Title: XP_425648.3 (endonuclease domain-containing 1 protein), Gallus gallus

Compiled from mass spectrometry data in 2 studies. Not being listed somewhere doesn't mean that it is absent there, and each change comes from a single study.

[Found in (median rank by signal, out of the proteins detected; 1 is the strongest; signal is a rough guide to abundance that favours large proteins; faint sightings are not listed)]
• egg tooth: #250 of 1400 (1 study)
• upper beak epithelium: #260 of 1500 (1 study)
• DF-1 cells: #750 of 2800 (1 study)
• DF-1 cells (Gallus gallus with Infectious bursal disease virus): #770 of 2900 (1 study)